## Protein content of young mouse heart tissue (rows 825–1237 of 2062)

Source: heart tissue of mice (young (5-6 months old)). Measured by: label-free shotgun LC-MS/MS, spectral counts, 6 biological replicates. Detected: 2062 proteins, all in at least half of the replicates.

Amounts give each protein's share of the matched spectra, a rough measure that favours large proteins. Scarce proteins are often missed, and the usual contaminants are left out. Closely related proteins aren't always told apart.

825. Ciapin1 Anamorsin | 0.02%
826. Purb Transcriptional regulator protein Pur-beta | 0.02%
827. Tfam Transcription factor A, mitochondrial | 0.02%
828. Nploc4 Nuclear protein localization protein 4 homolog | 0.02%
829. Rab7a Ras-related protein Rab-7a | 0.02%
830. Scrn3 Secernin-3 | 0.02%
831. Acad8 Isobutyryl-CoA dehydrogenase, mitochondrial | 0.02%
832. Eif4h Eukaryotic translation initiation factor 4H | 0.02%
833. Mcat Malonyl-CoA-acyl carrier protein transacylase, mitochondrial | 0.02%
834. Eef1b Elongation factor 1-beta | 0.02%
835. Btf3 Transcription factor BTF3 | 0.02%
836. Cct4 T-complex protein 1 subunit delta | 0.019%
837. Ap1b1 AP-1 complex subunit beta-1 | 0.019%
838. Zyx Zyxin | 0.019%
839. Mvp Major vault protein | 0.019%
840. Acta1 Actin, alpha skeletal muscle | 0.019%
841. Septin2 Septin-2 | 0.019%
842. Mlip Muscular LMNA-interacting protein | 0.019%
843. Slc25a42 Mitochondrial coenzyme A transporter SLC25A42 | 0.019%
844. Myl1 Myosin light chain 1/3, skeletal muscle isoform | 0.019%
845. Rps18 Small ribosomal subunit protein uS13 | 0.019%
846. Nqo1 NAD(P)H dehydrogenase [quinone] 1 | 0.019%
847. Rps27a Ubiquitin-ribosomal protein eS31 fusion protein | 0.019%
848. Crk Adapter molecule crk | 0.019%
849. Dynll2 Dynein light chain 2, cytoplasmic | 0.019%
850. Capn2 Calpain-2 catalytic subunit | 0.019%
851. Pnp Purine nucleoside phosphorylase | 0.019%
852. Agrn Agrin | 0.019%
853. Ppid Peptidyl-prolyl cis-trans isomerase D | 0.019%
854. Ahcy Adenosylhomocysteinase | 0.019%
855. Metap2 Methionine aminopeptidase 2 | 0.019%
856. Map7d1 MAP7 domain-containing protein 1 | 0.019%
857. Gmpr GMP reductase 1 | 0.019%
858. Rpl11 Large ribosomal subunit protein uL5 | 0.019%
859. Ube2n Ubiquitin-conjugating enzyme E2 N | 0.019%
860. Apoe Apolipoprotein E | 0.019%
861. Fahd1 Oxaloacetate tautomerase FAHD1, mitochondrial | 0.019%
862. Slc27a1 Long-chain fatty acid transport protein 1 | 0.019%
863. Rpl10a Large ribosomal subunit protein uL1 | 0.019%
864. S100a10 Protein S100-A10 | 0.019%
865. Asrgl1 Isoaspartyl peptidase/L-asparaginase | 0.019%
866. Rpl21 Large ribosomal subunit protein eL21 | 0.019%
867. Dpysl3 Dihydropyrimidinase-related protein 3 | 0.019%
868. Actr2 Actin-related protein 2 | 0.018%
869. Mif Macrophage migration inhibitory factor | 0.018%
870. Hccs Holocytochrome c-type synthase | 0.018%
871. Tpm3 Tropomyosin alpha-3 chain | 0.018%
872. Ecsit Evolutionarily conserved signaling intermediate in Toll pathway, mitochondrial | 0.018%
873. CYB5A Cytochrome b5 | 0.018%
874. Rab14 Ras-related protein Rab-14 | 0.018%
875. Timm9 Mitochondrial import inner membrane translocase subunit Tim9 | 0.018%
876. Rpl15 Large ribosomal subunit protein eL15 | 0.018%
877. Dnaja4 DnaJ homolog subfamily A member 4 | 0.018%
878. Cox7c Cytochrome c oxidase subunit 7C, mitochondrial | 0.018%
879. Psmd11 26S proteasome non-ATPase regulatory subunit 11 | 0.018%
880. Cand1 Cullin-associated NEDD8-dissociated protein 1 | 0.018%
881. Prxl2b Prostamide/prostaglandin F synthase | 0.018%
882. Anxa7 Annexin A7 | 0.018%
883. Mdp1 Magnesium-dependent phosphatase 1 | 0.018%
884. Mtarc2 Mitochondrial amidoxime reducing component 2 | 0.018%
885. Mfn1 Mitofusin-1 | 0.018%
886. P01864 Ig gamma-2A chain C region secreted form | 0.018%, detected in 5 of 6
887. Asph Aspartyl/asparaginyl beta-hydroxylase | 0.018%
888. Mtx1 Metaxin-1 | 0.018%
889. Ddah2 Putative hydrolase DDAH2 | 0.018%
890. Caprin1 Caprin-1 | 0.018%
891. Otub1 Ubiquitin thioesterase OTUB1 | 0.018%
892. Twf2 Twinfilin-2 | 0.018%
893. Eif3j1 Eukaryotic translation initiation factor 3 subunit J-A | 0.018%
894. Oplah 5-oxoprolinase | 0.018%
895. Psmd7 26S proteasome non-ATPase regulatory subunit 7 | 0.018%
896. Rad23b UV excision repair protein RAD23 homolog B | 0.018%
897. Bpgm Bisphosphoglycerate mutase | 0.017%
898. Rab11b Ras-related protein Rab-11B | 0.017%, detected in 5 of 6
899. Fus RNA-binding protein FUS | 0.017%
900. Kyat1 Kynurenine--oxoglutarate transaminase 1 | 0.017%
901. Psma2 Proteasome subunit alpha type-2 | 0.017%
902. Comt Catechol O-methyltransferase | 0.017%
903. Plin2 Perilipin-2 | 0.017%
904. Rtn4 Reticulon-4 | 0.017%
905. Txndc17 Thioredoxin domain-containing protein 17 | 0.017%
906. Myh8 Myosin-8 | 0.017%
907. Cenpv Centromere protein V | 0.017%
908. Ranbp1 Ran-specific GTPase-activating protein | 0.017%
909. Clpx ATP-dependent clpX-like chaperone, mitochondrial | 0.017%
910. Dhdh Trans-1,2-dihydrobenzene-1,2-diol dehydrogenase | 0.017%
911. Chchd6 MICOS complex subunit Mic25 | 0.017%
912. Glrx5 Glutaredoxin-related protein 5, mitochondrial | 0.017%
913. Gk Glycerol kinase | 0.017%
914. Eif4a2 Eukaryotic initiation factor 4A-II | 0.017%
915. Tpd52l2 Tumor protein D54 | 0.017%
916. Mrps31 Small ribosomal subunit protein mS31 | 0.017%
917. Nlrx1 NLR family member X1 | 0.017%
918. Ipo5 Importin-5 | 0.017%
919. Col1a1 Collagen alpha-1(I) chain | 0.017%
920. Tomm40 Mitochondrial import receptor subunit TOM40 homolog | 0.017%
921. Cdc37 Hsp90 co-chaperone Cdc37 | 0.017%
922. Clpp ATP-dependent Clp protease proteolytic subunit, mitochondrial | 0.017%
923. Arhgdib Rho GDP-dissociation inhibitor 2 | 0.017%
924. Psme1 Proteasome activator complex subunit 1 | 0.017%
925. Coro6 Coronin-6 | 0.017%
926. Ywhah 14-3-3 protein eta | 0.017%
927. Hmgcl Hydroxymethylglutaryl-CoA lyase, mitochondrial | 0.017%
928. Hhatl Protein-cysteine N-palmitoyltransferase HHAT-like protein | 0.017%
929. Itih1 Inter-alpha-trypsin inhibitor heavy chain H1 | 0.017%
930. Tst Thiosulfate sulfurtransferase | 0.017%
931. Svil Supervillin | 0.017%
932. Cmbl Carboxymethylenebutenolidase homolog | 0.016%
933. Rps23 Small ribosomal subunit protein uS12 | 0.016%
934. Tjp1 Tight junction protein 1 | 0.016%
935. Pls3 Plastin-3 | 0.016%
936. Gnas Guanine nucleotide-binding protein G(s) subunit alpha isoforms short | 0.016%
937. Gcat 2-amino-3-ketobutyrate coenzyme A ligase, mitochondrial | 0.016%
938. Nutf2 Nuclear transport factor 2 | 0.016%
939. Ndufaf2 NADH dehydrogenase [ubiquinone] 1 alpha subcomplex assembly factor 2 | 0.016%
940. Septin7 Septin-7 | 0.016%
941. Mtap S-methyl-5'-thioadenosine phosphorylase | 0.016%
942. Gpd1l Glycerol-3-phosphate dehydrogenase 1-like protein | 0.016%
943. Mt1 Metallothionein-1 | 0.016%
944. Rsu1 Ras suppressor protein 1 | 0.016%
945. Ndufaf3 NADH dehydrogenase [ubiquinone] 1 alpha subcomplex assembly factor 3 | 0.016%
946. Tinagl1 Tubulointerstitial nephritis antigen-like | 0.016%
947. Pdcd5 Programmed cell death protein 5 | 0.016%
948. Abcb7 Iron-sulfur clusters transporter ABCB7, mitochondrial | 0.016%
949. Rps5 Small ribosomal subunit protein uS7 | 0.016%
950. Cyb5r3 NADH-cytochrome b5 reductase 3 | 0.016%
951. Rbm3 RNA-binding protein 3 | 0.016%
952. Rpl23 Large ribosomal subunit protein uL14 | 0.016%
953. Rpl13 Large ribosomal subunit protein eL13 | 0.016%
954. Fah Fumarylacetoacetase | 0.016%
955. Mrps22 Small ribosomal subunit protein mS22 | 0.016%
956. Cdv3 Protein CDV3 | 0.016%
957. Echdc2 Enoyl-CoA hydratase domain-containing protein 2, mitochondrial | 0.016%
958. Gpx4 Phospholipid hydroperoxide glutathione peroxidase GPX4 | 0.016%
959. Ppt1 Palmitoyl-protein thioesterase 1 | 0.015%
960. Hnrnpc Heterogeneous nuclear ribonucleoproteins C1/C2 | 0.015%
961. Oxnad1 Oxidoreductase NAD-binding domain-containing protein 1 | 0.015%
962. Cyb5r1 NADH-cytochrome b5 reductase 1 | 0.015%
963. Mtnd1 NADH-ubiquinone oxidoreductase chain 1 | 0.015%
964. Prep Prolyl endopeptidase | 0.015%
965. Eif4g1 Eukaryotic translation initiation factor 4 gamma 1 | 0.015%
966. Nherf2 Na(+)/H(+) exchange regulatory cofactor NHE-RF2 | 0.015%
967. Rps15 Small ribosomal subunit protein uS19 | 0.015%
968. Timm50 Mitochondrial import inner membrane translocase subunit TIM50 | 0.015%
969. Vps26a Vacuolar protein sorting-associated protein 26A | 0.015%
970. Cd81 CD81 antigen | 0.015%
971. Rpl30 Large ribosomal subunit protein eL30 | 0.015%
972. Tmem126a Transmembrane protein 126A | 0.015%
973. Rps6 Small ribosomal subunit protein eS6 | 0.015%
974. Dtna Dystrobrevin alpha | 0.015%
975. Eno2 Gamma-enolase | 0.015%
976. Ubxn1 UBX domain-containing protein 1 | 0.015%
977. Aimp2 Aminoacyl tRNA synthase complex-interacting multifunctional protein 2 | 0.015%
978. Cav3 Caveolin-3 | 0.015%
979. Ank1 Ankyrin-1 | 0.015%
980. Coa7 Cytochrome c oxidase assembly factor 7 | 0.015%
981. H3-5/H3-3a Histone H3.3C | 0.015%
982. Mix23 Protein MIX23 | 0.015%
983. Sgta Small glutamine-rich tetratricopeptide repeat-containing protein alpha | 0.015%
984. Psmb6 Proteasome subunit beta type-6 | 0.015%
985. Ptpn11 Tyrosine-protein phosphatase non-receptor type 11 | 0.015%
986. Dsc2 Desmocollin-2 | 0.015%
987. Naprt Nicotinate phosphoribosyltransferase | 0.015%
988. Rras2 Ras-related protein R-Ras2 | 0.015%
989. H2az1/H2az2 Histone H2A.Z | 0.015%
990. Pakap PALM2-AKAP2 fusion protein | 0.015%
991. Lasp1 LIM and SH3 domain protein 1 | 0.015%
992. Elavl1 ELAV-like protein 1 | 0.015%
993. Srsf2 Serine/arginine-rich splicing factor 2 | 0.015%
994. Alyref THO complex subunit 4 | 0.015%
995. Osbp Oxysterol-binding protein 1 | 0.015%
996. Gls Glutaminase kidney isoform, mitochondrial | 0.014%
997. Ppp1r12a Protein phosphatase 1 regulatory subunit 12A | 0.014%
998. Pm20d2 Xaa-Arg dipeptidase | 0.014%
999. Ndufb2 NADH dehydrogenase [ubiquinone] 1 beta subcomplex subunit 2, mitochondrial | 0.014%
1000. Cap2 Adenylyl cyclase-associated protein 2 | 0.014%
1001. Safb Scaffold attachment factor B1 | 0.014%
1002. Ptbp1 Polypyrimidine tract-binding protein 1 | 0.014%
1003. Psmb7 Proteasome subunit beta type-7 | 0.014%
1004. Fadd FAS-associated death domain protein | 0.014%
1005. Gmps GMP synthase [glutamine-hydrolyzing] | 0.014%
1006. Cox7a2 Cytochrome c oxidase subunit 7A2, mitochondrial | 0.014%
1007. Chchd7 Coiled-coil-helix-coiled-coil-helix domain-containing protein 7 | 0.014%
1008. Nfu1 NFU1 iron-sulfur cluster scaffold homolog, mitochondrial | 0.014%
1009. Gpd2 Glycerol-3-phosphate dehydrogenase, mitochondrial | 0.014%
1010. Dctn1 Dynactin subunit 1 | 0.014%
1011. Psma4 Proteasome subunit alpha type-4 | 0.014%
1012. Hyou1 Hypoxia up-regulated protein 1 | 0.014%
1013. Uchl3 Ubiquitin carboxyl-terminal hydrolase isozyme L3 | 0.014%, detected in 4 of 6
1014. Pafah1b2 Platelet-activating factor acetylhydrolase IB subunit alpha2 | 0.014%
1015. Ldhd Probable D-lactate dehydrogenase, mitochondrial | 0.014%
1016. Wars1 Tryptophan--tRNA ligase, cytoplasmic | 0.014%
1017. Grsf1 G-rich sequence factor 1 | 0.014%
1018. Psmb5 Proteasome subunit beta type-5 | 0.014%
1019. Gsk3b Glycogen synthase kinase-3 beta | 0.014%, detected in 5 of 6
1020. F2 Prothrombin | 0.014%
1021. Pgd 6-phosphogluconate dehydrogenase, decarboxylating | 0.014%, detected in 5 of 6
1022. Sgcg Gamma-sarcoglycan | 0.014%
1023. Uchl1 Ubiquitin carboxyl-terminal hydrolase isozyme L1 | 0.014%
1024. Papln Papilin | 0.014%
1025. Psma3 Proteasome subunit alpha type-3 | 0.014%
1026. Capns1 Calpain small subunit 1 | 0.014%
1027. Ppp1r7 Protein phosphatase 1 regulatory subunit 7 | 0.014%
1028. Gcsh Glycine cleavage system H protein, mitochondrial | 0.014%
1029. Mbnl1 Muscleblind-like protein 1 | 0.014%
1030. Anxa3 Annexin A3 | 0.014%
1031. Mtfr1l Mitochondrial fission regulator 1-like | 0.014%
1032. Lmod2 Leiomodin-2 | 0.014%
1033. Myh11 Myosin-11 | 0.014%, detected in 5 of 6
1034. Dctn4 Dynactin subunit 4 | 0.014%
1035. Timmdc1 Complex I assembly factor TIMMDC1, mitochondrial | 0.014%
1036. Plaa Phospholipase A-2-activating protein | 0.014%
1037. Kars1 Lysine--tRNA ligase | 0.014%
1038. Rtn2 Reticulon-2 | 0.014%
1039. Chchd2 Coiled-coil-helix-coiled-coil-helix domain-containing protein 2 | 0.013%
1040. RTRAF RNA transcription, translation and transport factor protein | 0.013%
1041. Fundc2 FUN14 domain-containing protein 2 | 0.013%
1042. Mapre1 Microtubule-associated protein RP/EB family member 1 | 0.013%
1043. Agk Acylglycerol kinase, mitochondrial | 0.013%
1044. Dync1li1 Cytoplasmic dynein 1 light intermediate chain 1 | 0.013%
1045. NEDD8 Ubiquitin-like protein NEDD8 | 0.013%
1046. Skp1 S-phase kinase-associated protein 1 | 0.013%
1047. Ppp3ca Protein phosphatase 3 catalytic subunit alpha | 0.013%
1048. Coro1c Coronin-1C | 0.013%
1049. Xirp2 Xin actin-binding repeat-containing protein 2 | 0.013%
1050. Dpep1 Dipeptidase 1 | 0.013%
1051. Sh3bgrl Adapter Sh3bgrl | 0.013%
1052. Ssbp1 Single-stranded DNA-binding protein, mitochondrial | 0.013%
1053. Strap Serine-threonine kinase receptor-associated protein | 0.013%
1054. Hmga1 High mobility group protein HMG-I/HMG-Y | 0.013%
1055. Eif2s3x Eukaryotic translation initiation factor 2 subunit 3, X-linked | 0.013%
1056. Mmab Corrinoid adenosyltransferase MMAB | 0.013%
1057. Cox20 Cytochrome c oxidase assembly protein COX20, mitochondrial | 0.013%
1058. Myo18a Unconventional myosin-XVIIIa | 0.013%
1059. Arl6ip5 PRA1 family protein 3 | 0.013%
1060. Rps13 Small ribosomal subunit protein uS15 | 0.013%
1061. Dynlrb1 Dynein light chain roadblock-type 1 | 0.013%
1062. Reep5 Receptor expression-enhancing protein 5 | 0.013%
1063. Btf3l4 Transcription factor BTF3 homolog 4 | 0.013%
1064. Vbp1 Prefoldin subunit 3 | 0.013%
1065. Rpl23a Large ribosomal subunit protein uL23 | 0.013%
1066. Por NADPH--cytochrome P450 reductase | 0.013%
1067. Septin11 Septin-11 | 0.013%
1068. Psmd3 26S proteasome non-ATPase regulatory subunit 3 | 0.013%
1069. Rbmxl1/Rbmx RNA binding motif protein, X-linked-like-1 | 0.013%, detected in 5 of 6
1070. Ppp2r2a Serine/threonine-protein phosphatase 2A 55 kDa regulatory subunit B alpha isoform | 0.013%
1071. Aldh1a1 Aldehyde dehydrogenase 1A1 | 0.013%
1072. Higd2a HIG1 domain family member 2A | 0.013%
1073. Clasp1 CLIP-associating protein 1 | 0.013%, detected in 5 of 6
1074. Ybx3 Y-box-binding protein 3 | 0.013%
1075. Marcks Myristoylated alanine-rich C-kinase substrate | 0.013%
1076. Timm10 Mitochondrial import inner membrane translocase subunit Tim10 | 0.013%
1077. Psmd4 26S proteasome non-ATPase regulatory subunit 4 | 0.013%
1078. Lamtor5 Ragulator complex protein LAMTOR5 | 0.013%
1079. Flot1 Flotillin-1 | 0.013%
1080. Aldh9a1 4-trimethylaminobutyraldehyde dehydrogenase | 0.013%
1081. Emc1 ER membrane protein complex subunit 1 | 0.013%, detected in 5 of 6
1082. Dguok Deoxyguanosine kinase, mitochondrial | 0.013%
1083. Crkl Crk-like protein | 0.013%
1084. Srsf3 Serine/arginine-rich splicing factor 3 | 0.012%
1085. Bckdk Branched-chain alpha-ketoacid dehydrogenase kinase | 0.012%
1086. Cmc1 COX assembly mitochondrial protein homolog | 0.012%
1087. Dusp3 Dual specificity protein phosphatase 3 | 0.012%
1088. Srsf1 Serine/arginine-rich splicing factor 1 | 0.012%
1089. Apoa2 Apolipoprotein A-II | 0.012%
1090. Gpx3 Glutathione peroxidase 3 | 0.012%
1091. Eif3i Eukaryotic translation initiation factor 3 subunit I | 0.012%
1092. Psmb2 Proteasome subunit beta type-2 | 0.012%
1093. Pa2g4 Proliferation-associated protein 2G4 | 0.012%
1094. Rmdn1 Regulator of microtubule dynamics protein 1 | 0.012%, detected in 5 of 6
1095. Cbr2 Carbonyl reductase [NADPH] 2 | 0.012%
1096. Rpl27 Large ribosomal subunit protein eL27 | 0.012%
1097. Ank3 Ankyrin-3 | 0.012%
1098. Itih4 Inter alpha-trypsin inhibitor, heavy chain 4 | 0.012%, detected in 5 of 6
1099. Ywhaq 14-3-3 protein theta | 0.012%
1100. Rps10 Small ribosomal subunit protein eS10 | 0.012%
1101. Eloc Elongin-C | 0.012%
1102. Ecpas Proteasome adapter and scaffold protein ECM29 | 0.012%, detected in 5 of 6
1103. Blvra Biliverdin reductase A | 0.012%
1104. Pfkp ATP-dependent 6-phosphofructokinase, platelet type | 0.012%
1105. Cyct Cytochrome c, testis-specific | 0.012%
1106. Rpn1 Dolichyl-diphosphooligosaccharide--protein glycosyltransferase subunit 1 | 0.012%
1107. Timm8a1 Mitochondrial import inner membrane translocase subunit Tim8 A | 0.012%
1108. Ppp1r2 Protein phosphatase inhibitor 2 | 0.012%
1109. Hrg Histidine-rich glycoprotein | 0.012%
1110. Mrpl1 Large ribosomal subunit protein uL1m | 0.012%
1111. Dhodh Dihydroorotate dehydrogenase (quinone), mitochondrial | 0.012%
1112. Pptc7 Protein phosphatase PTC7 homolog | 0.012%
1113. Ptcd3 Small ribosomal subunit protein mS39 | 0.012%
1114. Copa Coatomer subunit alpha | 0.012%
1115. Mfap5 Microfibrillar-associated protein 5 | 0.012%
1116. Mgll Monoglyceride lipase | 0.012%
1117. Sec13 Protein SEC13 homolog | 0.012%
1118. Hnrnpul2 Heterogeneous nuclear ribonucleoprotein U-like protein 2 | 0.012%
1119. Nmnat3 Nicotinamide/nicotinic acid mononucleotide adenylyltransferase 3 | 0.012%
1120. Ppib Peptidyl-prolyl cis-trans isomerase B | 0.012%
1121. Sars1 Serine--tRNA ligase, cytoplasmic | 0.012%, detected in 5 of 6
1122. Gars1 Glycine--tRNA ligase | 0.011%
1123. Iqgap1 Ras GTPase-activating-like protein IQGAP1 | 0.011%
1124. Slc25a22 Mitochondrial glutamate carrier 1 | 0.011%
1125. Ptpa Serine/threonine-protein phosphatase 2A activator | 0.011%
1126. Atox1 Copper transport protein ATOX1 | 0.011%
1127. Atp5f1e ATP synthase F(1) complex subunit epsilon, mitochondrial | 0.011%
1128. Ttc38 Tetratricopeptide repeat protein 38 | 0.011%
1129. Pex19 Peroxisomal biogenesis factor 19 | 0.011%
1130. Micos10 MICOS complex subunit Mic10 | 0.011%
1131. Ufm1 Ubiquitin-fold modifier 1 | 0.011%
1132. Map2k2 Dual specificity mitogen-activated protein kinase kinase 2 | 0.011%
1133. Aamdc Mth938 domain-containing protein | 0.011%
1134. Atpaf1 ATP synthase mitochondrial F1 complex assembly factor 1 | 0.011%
1135. Txnrd1 Thioredoxin reductase 1, cytoplasmic | 0.011%
1136. Farsb Phenylalanine--tRNA ligase beta subunit | 0.011%
1137. Cutc Copper homeostasis protein cutC homolog | 0.011%
1138. Eif3f Eukaryotic translation initiation factor 3 subunit F | 0.011%
1139. Atp6v1b2 V-type proton ATPase subunit B, brain isoform | 0.011%
1140. Rars1 Arginine--tRNA ligase, cytoplasmic | 0.011%
1141. Rab1b Ras-related protein Rab-1B | 0.011%
1142. Rhot2 Mitochondrial Rho GTPase 2 | 0.011%
1143. Atp5mj ATP synthase F(0) complex subunit j, mitochondrial | 0.011%
1144. Mrpl37 Large ribosomal subunit protein mL37 | 0.011%, detected in 5 of 6
1145. Rab10 Ras-related protein Rab-10 | 0.011%
1146. Armc1 Armadillo repeat-containing protein 1 | 0.011%
1147. Rps28 Small ribosomal subunit protein eS28 | 0.011%
1148. Mrpl3 Large ribosomal subunit protein uL3m | 0.011%
1149. Sumo2 Small ubiquitin-related modifier 2 | 0.011%
1150. Rab2a/Rab2b Ras-related protein Rab-2A | 0.011%
1151. Cox7a2l Cytochrome c oxidase subunit 7A2-like, mitochondrial | 0.011%
1152. Msi2 RNA-binding protein Musashi homolog 2 | 0.011%
1153. Cops3 COP9 signalosome complex subunit 3 | 0.011%
1154. Rpl19 Large ribosomal subunit protein eL19 | 0.011%
1155. Picalm Phosphatidylinositol-binding clathrin assembly protein | 0.011%
1156. Psmd14 26S proteasome non-ATPase regulatory subunit 14 | 0.011%
1157. Lnpep Leucyl-cystinyl aminopeptidase | 0.011%
1158. Hspa12b Heat shock 70 kDa protein 12B | 0.011%
1159. Chchd4 Mitochondrial intermembrane space import and assembly protein 40 | 0.011%
1160. Sri Sorcin | 0.011%
1161. Acot7 Cytosolic acyl coenzyme A thioester hydrolase | 0.011%
1162. Tigar Fructose-2,6-bisphosphatase TIGAR | 0.011%
1163. Cox8b Cytochrome c oxidase subunit 8B, mitochondrial | 0.011%
1164. Lars2 Probable leucine--tRNA ligase, mitochondrial | 0.011%, detected in 5 of 6
1165. Upf1 Regulator of nonsense transcripts 1 | 0.011%
1166. Nhlrc2 NHL repeat-containing protein 2 | 0.011%
1167. As3mt Arsenite methyltransferase | 0.011%
1168. Amacr Alpha-methylacyl-CoA racemase | 0.011%
1169. Rac1 Ras-related C3 botulinum toxin substrate 1 | 0.011%
1170. Fam136a Protein FAM136A | 0.011%
1171. Dhrs7c Dehydrogenase/reductase SDR family member 7C | 0.011%, detected in 5 of 6
1172. Acot9 Acyl-coenzyme A thioesterase 9, mitochondrial | 0.011%, detected in 4 of 6
1173. Grb2 Growth factor receptor-bound protein 2 | 0.011%
1174. Capg Macrophage-capping protein | 0.011%
1175. Rpl37a Large ribosomal subunit protein eL43 | 0.011%
1176. Ablim2 Actin-binding LIM protein 2 | 0.011%
1177. Ahsa1 Activator of 90 kDa heat shock protein ATPase homolog 1 | 0.01%
1178. Pin1 Peptidyl-prolyl cis-trans isomerase NIMA-interacting 1 | 0.01%
1179. Vps29 Vacuolar protein sorting-associated protein 29 | 0.01%
1180. Rpl13a Large ribosomal subunit protein uL13 | 0.01%, detected in 5 of 6
1181. Uqcr10 Cytochrome b-c1 complex subunit 9 | 0.01%
1182. Glg1 Golgi apparatus protein 1 | 0.01%
1183. Kpna4 Importin subunit alpha-3 | 0.01%
1184. Tmod3 Tropomodulin-3 | 0.01%
1185. Xpnpep1 Xaa-Pro aminopeptidase 1 | 0.01%
1186. Tpp1 Tripeptidyl-peptidase 1 | 0.01%
1187. Tbrg4 FAST kinase domain-containing protein 4 | 0.01%
1188. Atp6v1a V-type proton ATPase catalytic subunit A | 0.01%
1189. Pdpr Pyruvate dehydrogenase phosphatase regulatory subunit, mitochondrial | 0.01%
1190. Akr1b8 Aldose reductase-related protein 2 | 0.01%
1191. Gfm2 Ribosome-releasing factor 2, mitochondrial | 0.01%
1192. Sh3kbp1 SH3 domain-containing kinase-binding protein 1 | 0.01%
1193. Fubp1 Far upstream element-binding protein 1 | 0.01%, detected in 5 of 6
1194. Anxa1 Annexin A1 | 0.01%, detected in 5 of 6
1195. Nap1l1 Nucleosome assembly protein 1-like 1 | 0.01%
1196. Gda Guanine deaminase | 0.01%
1197. Dnajb4 DnaJ homolog subfamily B member 4 | 0.01%
1198. Cmpk2 UMP-CMP kinase 2, mitochondrial | 0.01%
1199. Gfer FAD-linked sulfhydryl oxidase ALR | 0.01%
1200. Rpl26 Large ribosomal subunit protein uL24 | 0.01%
1201. Podxl Podocalyxin | 0.01%
1202. Cbx3 Chromobox protein homolog 3 | 0.01%
1203. Rpl9 Large ribosomal subunit protein uL6 | 0.01%
1204. Bola1 BolA-like protein 1 | 0.01%
1205. Pkia cAMP-dependent protein kinase inhibitor alpha | 0.01%
1206. Akr1a1 Aldo-keto reductase family 1 member A1 | 0.01%
1207. Aars1 Alanine--tRNA ligase, cytoplasmic | 0.01%
1208. Rpl22 Large ribosomal subunit protein eL22 | 0.01%
1209. Klhl41 Kelch-like protein 41 | 0.01%
1210. Pdk4 [Pyruvate dehydrogenase (acetyl-transferring)] kinase isozyme 4, mitochondrial | 0.01%, detected in 5 of 6
1211. Ewsr1 RNA-binding protein EWS | 0.01%
1212. Ephx1 Epoxide hydrolase 1 | 0.01%
1213. Nudt2 Bis(5'-nucleosyl)-tetraphosphatase [asymmetrical] | 0.01%
1214. Rps15a Small ribosomal subunit protein uS8 | 0.01%
1215. Adck1 AarF domain-containing protein kinase 1 | 0.01%
1216. Tmem65 Transmembrane protein 65 | 0.01%
1217. Erp44 Endoplasmic reticulum resident protein 44 | 0.01%
1218. Usp14 Ubiquitin carboxyl-terminal hydrolase 14 | 0.01%
1219. Rpn2 Dolichyl-diphosphooligosaccharide--protein glycosyltransferase subunit 2 | 0.01%
1220. S100a11 Protein S100-A11 | 0.01%
1221. Uqcc2 Ubiquinol-cytochrome c reductase complex assembly factor 2 | 0.01%
1222. Prelp Prolargin | 0.01%, detected in 5 of 6
1223. Popdc1 Popeye domain-containing protein 1 | 0.01%
1224. Mypn Myopalladin | 0.01%
1225. Npepl1 Probable aminopeptidase NPEPL1 | 0.01%
1226. Fgf1 Fibroblast growth factor 1 | 0.0095%
1227. Cd9 CD9 antigen | 0.0095%
1228. Rpl28 Large ribosomal subunit protein eL28 | 0.0095%
1229. H2ax Histone H2AX | 0.0094%
1230. Ptms Parathymosin | 0.0094%
1231. Rnf114 E3 ubiquitin-protein ligase RNF114 | 0.0094%
1232. Ftl1 Ferritin light chain 1 | 0.0094%
1233. Gpc1 Glypican-1 | 0.0094%
1234. Rpl35a Large ribosomal subunit protein eL33 | 0.0094%
1235. Slc12a7 Solute carrier family 12 member 7 | 0.0094%
1236. Ddb1 DNA damage-binding protein 1 | 0.0094%
1237. Ppp5c Serine/threonine-protein phosphatase 5 | 0.0094%